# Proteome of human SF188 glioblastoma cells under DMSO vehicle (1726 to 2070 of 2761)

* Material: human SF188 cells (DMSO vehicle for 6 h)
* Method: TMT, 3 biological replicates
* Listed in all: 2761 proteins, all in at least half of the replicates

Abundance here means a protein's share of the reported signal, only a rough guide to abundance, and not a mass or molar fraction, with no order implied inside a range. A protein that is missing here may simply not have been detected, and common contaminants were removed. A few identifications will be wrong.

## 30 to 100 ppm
gene name	protein name
AATF	Protein AATF
ACAA1	3-ketoacyl-CoA thiolase, peroxisomal
ACBD5	Acyl-CoA-binding domain-containing protein 5
ACOT8	Acyl-coenzyme A thioesterase 8
ACOX1	Peroxisomal acyl-coenzyme A oxidase 1
ACSF3	Malonate--CoA ligase ACSF3, mitochondrial
ADD1	Alpha-adducin
ADSL	Adenylosuccinate lyase
AFF4	AF4/FMR2 family member 4
AHNAK2	Protein AHNAK2
AKAP1	A-kinase anchor protein 1, mitochondrial
AKAP17A	A-kinase anchor protein 17A
ALDH9A1	4-trimethylaminobutyraldehyde dehydrogenase
ALG2	Alpha-1,3/1,6-mannosyltransferase ALG2
ANAPC7	Anaphase-promoting complex subunit 7
ANLN	Anillin
ANO6	Anoctamin-6
ANXA4	Annexin A4
AP3B1	AP-3 complex subunit beta-1
AP3D1	AP-3 complex subunit delta-1
APLP2	Amyloid beta precursor like protein 2
ARL6IP1	ADP-ribosylation factor-like protein 6-interacting protein 1
ARPC5L	Actin-related protein 2/3 complex subunit 5-like protein
ATP5MK	ATP synthase F(0) complex subunit k, mitochondrial
ATP6AP2	Renin receptor
ATP6V1G1	V-type proton ATPase subunit G 1
AXL	Tyrosine-protein kinase receptor UFO
BCAT1	Branched-chain-amino-acid aminotransferase, cytosolic
BDH1	D-beta-hydroxybutyrate dehydrogenase, mitochondrial
BIN1	Myc box-dependent-interacting protein 1
BTF3	Transcription factor BTF3
C19orf53	Leydig cell tumor 10 kDa protein homolog
CAB39	Calcium-binding protein 39
CADM1	Cell adhesion molecule 1
CARM1	Histone-arginine methyltransferase CARM1
CASK	Peripheral plasma membrane protein CASK
CCDC51	Mitochondrial potassium channel
CD2BP2	CD2 antigen cytoplasmic tail-binding protein 2
CD320	CD320 antigen
CDC27	Cell division cycle protein 27 homolog
CDH2	Cadherin-2
CDK13	Cyclin-dependent kinase 13
CDK2AP1	Cyclin-dependent kinase 2-associated protein 1
CDKN2AIP	CDKN2A-interacting protein
CDS2	Phosphatidate cytidylyltransferase 2
CEMIP2	Cell surface hyaluronidase CEMIP2
CENPV	Centromere protein V
CFL2	Cofilin-2
CHAF1A	Chromatin assembly factor 1 subunit A
CHD1	Chromodomain-helicase-DNA-binding protein 1
CHMP4B	Charged multivesicular body protein 4b
CIAPIN1	Anamorsin
CLCN7	H(+)/Cl(-) exchange transporter 7
CLINT1	Clathrin interactor 1
CLUH	Clustered mitochondria protein homolog
CNDP2	Cytosolic non-specific dipeptidase
CNOT1	CCR4-NOT transcription complex subunit 1
COA4	Cytochrome c oxidase assembly factor 4 homolog, mitochondrial
COIL	Coilin
COL5A1	Collagen alpha-1(V) chain
COPS5	COP9 signalosome complex subunit 5
COQ7	NADPH-dependent 3-demethoxyubiquinone 3-hydroxylase, mitochondrial
COX17	Cytochrome c oxidase copper chaperone
CSRP1	Cysteine and glycine-rich protein 1
CTCF	Transcriptional repressor CTCF
CUL4A	Cullin-4A
CUTA	Protein CutA
CYFIP1	Cytoplasmic FMR1-interacting protein 1
CYRIB	CYFIP-related Rac1 interactor B
DAGLB	Diacylglycerol lipase-beta
DBNL	Drebrin-like protein
DDR2	Discoidin domain-containing receptor 2
DDX31	ATP-dependent DNA helicase DDX31
DDX41	Probable ATP-dependent RNA helicase DDX41
DDX49	Probable ATP-dependent RNA helicase DDX49
DDX6	Probable ATP-dependent RNA helicase DDX6
DERL1	Derlin-1
DHODH	Dihydroorotate dehydrogenase (quinone), mitochondrial
DHX8	ATP-dependent RNA helicase DHX8
DMAP1	DNA methyltransferase 1-associated protein 1
DNAAF5	Dynein axonemal assembly factor 5
DNAJB12	DnaJ homolog subfamily B member 12
DNAJC10	DnaJ homolog subfamily C member 10
DNAJC2	DnaJ homolog subfamily C member 2
DNTTIP2	Deoxynucleotidyltransferase terminal-interacting protein 2
DTD1	D-aminoacyl-tRNA deacylase 1
EDEM3	ER degradation-enhancing alpha-mannosidase-like protein 3
EDF1	Endothelial differentiation-related factor 1
EED	Polycomb protein EED
EEF1E1	Eukaryotic translation elongation factor 1 epsilon-1
EFHD2	EF-hand domain-containing protein D2
ELMOD2	ELMO domain-containing protein 2
EMC3	ER membrane protein complex subunit 3
EMC7	Endoplasmic reticulum membrane protein complex subunit 7
EPB41	Protein 4.1
ERGIC2	Endoplasmic reticulum-Golgi intermediate compartment protein 2
EXOSC4	Exosome complex component RRP41
F2RL1	Proteinase-activated receptor 2
FAM98A	Protein FAM98A
FANCI	Fanconi anemia group I protein
FASTKD2	FAST kinase domain-containing protein 2, mitochondrial
FDX1	Adrenodoxin, mitochondrial
FIS1	Mitochondrial fission 1 protein
FKBP7	Peptidyl-prolyl cis-trans isomerase FKBP7
FNBP4	Formin-binding protein 4
FOXK1	Forkhead box protein K1
FOXRED1	FAD-dependent oxidoreductase domain-containing protein 1
FRG1	Protein FRG1
GDA	Guanine deaminase
GEMIN5	Gem-associated protein 5
GID8	Glucose-induced degradation protein 8 homolog
GK3	Glycerol kinase 3
GLYR1	Cytokine-like nuclear factor N-PAC
GNA11	Guanine nucleotide-binding protein subunit alpha-11
GOLGB1	Golgin subfamily B member 1
GOSR2	Golgi SNAP receptor complex member 2
GPT2	Alanine aminotransferase 2
GRB2	Growth factor receptor-bound protein 2
GTF3C3	General transcription factor 3C polypeptide 3
GTF3C5	General transcription factor 3C polypeptide 5
GTPBP6	Putative GTP-binding protein 6
HINT2	Adenosine 5'-monophosphoramidase HINT2
HMG20A	High mobility group protein 20A
HS2ST1	Heparan sulfate 2-O-sulfotransferase 1
HSPA13	Heat shock 70 kDa protein 13
HSPA14	Heat shock 70 kDa protein 14
HSPA4L	Heat shock 70 kDa protein 4L
HTRA2	Serine protease HTRA2, mitochondrial
HYPK	Huntingtin-interacting protein K
IDE	Insulin-degrading enzyme
IGFBP7	Insulin-like growth factor-binding protein 7
ILKAP	Integrin-linked kinase-associated serine/threonine phosphatase 2C
IMPDH1	Inosine-5'-monophosphate dehydrogenase 1
INCENP	Inner centromere protein
INTS1	Integrator complex subunit 1
IRF2BPL	Probable E3 ubiquitin-protein ligase IRF2BPL
ITGA6	Integrin alpha-6
ITPRIP	Inositol 1,4,5-trisphosphate receptor-interacting protein
JAK1	Tyrosine-protein kinase JAK1
JPT1	Jupiter microtubule associated homolog 1
KDM2A	Lysine-specific demethylase 2A
KDSR	3-ketodihydrosphingosine reductase
KIAA2013	Uncharacterized protein KIAA2013
KIF2A	Kinesin-like protein KIF2A
KPNA3	Importin subunit alpha-4
KRAS	GTPase KRas
LAMTOR2	Ragulator complex protein LAMTOR2
LARP7	La-related protein 7
LEO1	RNA polymerase-associated protein LEO1
LMAN2L	VIP36-like protein
LSM2	U6 snRNA-associated Sm-like protein LSm2
LSM4	U6 snRNA-associated Sm-like protein LSm4
LUZP1	Leucine zipper protein 1
MAD1L1	Mitotic spindle assembly checkpoint protein MAD1
MAD2L1	Mitotic spindle assembly checkpoint protein MAD2A
MAK16	Protein MAK16 homolog
MCAM	Cell surface glycoprotein MUC18
MCAT	Malonyl-CoA-acyl carrier protein transacylase, mitochondrial
MCTS1	Malignant T-cell-amplified sequence 1
MCU	Calcium uniporter protein, mitochondrial
MEPCE	7SK snRNA methylphosphate capping enzyme
METTL13	eEF1A lysine and N-terminal methyltransferase
MFGE8	Lactadherin
MFN1	Mitofusin-1
MGME1	Mitochondrial genome maintenance exonuclease 1
MIA2	Melanoma inhibitory activity protein 2
MINPP1	Multiple inositol polyphosphate phosphatase 1
MLLT1	Protein ENL
MMAB	Corrinoid adenosyltransferase MMAB
MMGT1	ER membrane protein complex subunit 5
MORF4L2	Mortality factor 4-like protein 2
MOSPD2	Motile sperm domain-containing protein 2
MRC2	C-type mannose receptor 2
MRM3	rRNA methyltransferase 3, mitochondrial
MSH2	DNA mismatch repair protein Msh2
MTFP1	Mitochondrial fission process protein 1
MTX2	Metaxin-2
NAA10	N-alpha-acetyltransferase 10
NAE1	NEDD8-activating enzyme E1 regulatory subunit
NARS2	Asparaginyl-tRNA synthetase
NBN	Nibrin
NCBP2AS2	Protein NCBP2AS2
NDUFA7	NADH dehydrogenase [ubiquinone] 1 alpha subcomplex subunit 7
NDUFAF3	NADH dehydrogenase [ubiquinone] 1 alpha subcomplex assembly factor 3
NDUFB5	NADH dehydrogenase [ubiquinone] 1 beta subcomplex subunit 5, mitochondrial
NDUFB9	NADH dehydrogenase [ubiquinone] 1 beta subcomplex subunit 9
NEDD8	Ubiquitin-like protein NEDD8
NELFA	Negative elongation factor A
NEU1	Sialidase-1
NHERF2	Na(+)/H(+) exchange regulatory cofactor NHE-RF2
NHP2	H/ACA ribonucleoprotein complex subunit 2
NOL8	Nucleolar protein 8
NOP9	Nucleolar protein 9
NPLOC4	Nuclear protein localization protein 4 homolog
NPM3	Nucleoplasmin-3
NRAS	GTPase NRas
NRDC	Nardilysin
NSD2	Histone-lysine N-methyltransferase NSD2
NSD3	Histone-lysine N-methyltransferase NSD3
NT5C3A	Cytosolic 5'-nucleotidase 3A
NUMB	Protein numb homolog
NUP35	Nucleoporin NUP35
ODR4	Protein odr-4 homolog
PAFAH1B1	Platelet-activating factor acetylhydrolase IB subunit beta
PALM2AKAP2	PALM2-AKAP2 fusion protein
PAWR	PRKC apoptosis WT1 regulator protein
PBDC1	Protein PBDC1
PBK	Lymphokine-activated killer T-cell-originated protein kinase
PBXIP1	Pre-B-cell leukemia transcription factor-interacting protein 1
PDGFRB	Platelet-derived growth factor receptor beta
PDLIM7	PDZ and LIM domain protein 7
PEX14	Peroxisomal membrane protein PEX14
PGLS	6-phosphogluconolactonase
PIN4	Peptidyl-prolyl cis-trans isomerase NIMA-interacting 4
PINX1	PIN2/TERF1-interacting telomerase inhibitor 1
PMVK	Phosphomevalonate kinase
PNO1	RNA-binding protein PNO1
POGLUT3	Protein O-glucosyltransferase 3
POGZ	Pogo transposable element with ZNF domain
POLR1C	DNA-directed RNA polymerases I and III subunit RPAC1
POLR2H	DNA-directed RNA polymerases I, II, and III subunit RPABC3
POLR2J	DNA-directed RNA polymerase II subunit RPB11-a
POLRMT	DNA-directed RNA polymerase, mitochondrial
PPIE	Peptidyl-prolyl cis-trans isomerase E
PPIL1	Peptidyl-prolyl cis-trans isomerase-like 1
PPP1CC	Serine/threonine-protein phosphatase PP1-gamma catalytic subunit
PPP1R18	Phostensin
PRAF2	PRA1 family protein 2
PRIM2	DNA primase large subunit
PRKACA	cAMP-dependent protein kinase catalytic subunit alpha
PRKCA	Protein kinase C alpha type
PRORP	Mitochondrial ribonuclease P catalytic subunit
PRPSAP2	Phosphoribosyl pyrophosphate synthase-associated protein 2
PRR11	Proline-rich protein 11
PSME3IP1	PSME3-interacting protein
PTGR3	Prostaglandin reductase 3
QSOX2	Sulfhydryl oxidase 2
RAB23	Ras-related protein Rab-23
RAB27A	Ras-related protein Rab-27A
RAB34	Ras-related protein Rab-34
RAI1	Retinoic acid-induced protein 1
RBFOX2	RNA binding protein fox-1 homolog 2
RBM6	RNA-binding protein 6
RBMXL1	RNA binding motif protein, X-linked-like-1
RBPJ	Recombining binding protein suppressor of hairless
RCL1	RNA 3'-terminal phosphate cyclase-like protein
RCOR1	REST corepressor 1
RETSAT	All-trans-retinol 13,14-reductase
RFC1	Replication factor C subunit 1
RFC3	Replication factor C subunit 3
RHEB	GTP-binding protein Rheb
RIDA	2-iminobutanoate/2-iminopropanoate deaminase
RMDN1	Regulator of microtubule dynamics protein 1
RNF149	E3 ubiquitin-protein ligase RNF149
RNF20	E3 ubiquitin-protein ligase BRE1A
RPA3	Replication protein A 14 kDa subunit
RPP30	Ribonuclease P protein subunit p30
RRP7A	Ribosomal RNA-processing protein 7 homolog A
SAMD1	Sterile alpha motif domain-containing protein 1
SCO2	Protein SCO2 homolog, mitochondrial
SCPEP1	Retinoid-inducible serine carboxypeptidase
SCRN1	Secernin-1
SDF2	Stromal cell-derived factor 2
SDHC	Succinate dehydrogenase cytochrome b560 subunit, mitochondrial
SEC23A	Protein transport protein Sec23A
SELENOF	Selenoprotein F
SENP3	Sentrin-specific protease 3
SF3B5	Splicing factor 3B subunit 5
SFSWAP	Splicing factor, suppressor of white-apricot homolog
SFXN3	Sideroflexin-3
SIL1	Nucleotide exchange factor SIL1
SLC12A2	Solute carrier family 12 member 2
SLC25A10	Mitochondrial dicarboxylate carrier
SLC35A4	SLC35A4 upstream open reading frame protein
SLC38A1	Sodium-coupled neutral amino acid symporter 1
SLC4A7	Sodium bicarbonate cotransporter 3
SLCO4A1	Solute carrier organic anion transporter family member 4A1
SLK	STE20-like serine/threonine-protein kinase
SMAD5	Mothers against decapentaplegic homolog 5
SMNDC1	Survival of motor neuron-related-splicing factor 30
SNX2	Sorting nexin-2
SNX5	Sorting nexin-5
SNX6	Sorting nexin-6
SNX8	Sorting nexin-8
SPOUT1	28S rRNA (uridine-N(3))-methyltransferase
SPTLC2	Serine palmitoyltransferase 2
STAU1	Double-stranded RNA-binding protein Staufen homolog 1
STX12	Syntaxin-12
STX6	Syntaxin-6
STX7	Syntaxin-7
SUGT1	Protein SGT1 homolog
SYAP1	Synapse-associated protein 1
TACC1	Transforming acidic coiled-coil-containing protein 1
TAP2	Antigen peptide transporter 2
TARS2	Threonine--tRNA ligase, mitochondrial
TEAD1	Transcriptional enhancer factor TEF-1
THUMPD1	THUMP domain-containing protein 1
TIMM13	Mitochondrial import inner membrane translocase subunit Tim13
TJP2	Tight junction protein 2
TMEM192	Transmembrane protein 192
TMEM87A	Transmembrane protein 87A
TMF1	TATA element modulatory factor
TMX4	Thioredoxin-related transmembrane protein 4
TNFRSF10A	Tumor necrosis factor receptor superfamily member 10A
TNFRSF10B	Tumor necrosis factor receptor superfamily member 10B
TNPO3	Transportin-3
TOMM6	Mitochondrial import receptor subunit TOM6 homolog
TOR1A	Torsin-1A
TRAPPC3	Trafficking protein particle complex subunit 3
TRIAP1	TP53-regulated inhibitor of apoptosis 1
TRMT112	Multifunctional methyltransferase subunit TRM112-like protein
TRMT1L	tRNA (guanine(27)-N(2))-dimethyltransferase
TRMT6	tRNA (adenine(58)-N(1))-methyltransferase non-catalytic subunit TRM6
TRNT1	CCA tRNA nucleotidyltransferase 1, mitochondrial
TSN	Translin
TTC1	Tetratricopeptide repeat protein 1
TTC19	Tetratricopeptide repeat protein 19, mitochondrial
TXNL1	Thioredoxin-like protein 1
UBE2C	Ubiquitin-conjugating enzyme E2 C
UBE2K	Ubiquitin-conjugating enzyme E2 K
UBE2N	Ubiquitin-conjugating enzyme E2 N
UBR5	E3 ubiquitin-protein ligase UBR5
UBXN1	UBX domain-containing protein 1
UBXN4	UBX domain-containing protein 4
UFSP2	Ufm1-specific protease 2
UGP2	UTP--glucose-1-phosphate uridylyltransferase
UQCC2	Ubiquinol-cytochrome c reductase complex assembly factor 2
UQCR10	Cytochrome b-c1 complex subunit 9
URB1	Nucleolar pre-ribosomal-associated protein 1
USP36	Ubiquitin carboxyl-terminal hydrolase 36
UTP6	U3 small nucleolar RNA-associated protein 6 homolog
VCAN	Versican core protein
VKORC1L1	Vitamin K epoxide reductase complex subunit 1-like protein 1
VPS45	Vacuolar protein sorting-associated protein 45
WAC	WW domain-containing adapter protein with coiled-coil
WARS1	Tryptophan--tRNA ligase, cytoplasmic
WDHD1	WD repeat and HMG-box DNA-binding protein 1
WDR46	WD repeat-containing protein 46
WIZ	Protein Wiz
YIPF4	Protein YIPF4
YY1	Transcriptional repressor protein YY1
ZC3H15	Zinc finger CCCH domain-containing protein 15
ZMAT2	Zinc finger matrin-type protein 2
ZMYND8	MYND-type zinc finger-containing chromatin reader ZMYND8
ZW10	Centromere/kinetochore protein zw10 homolog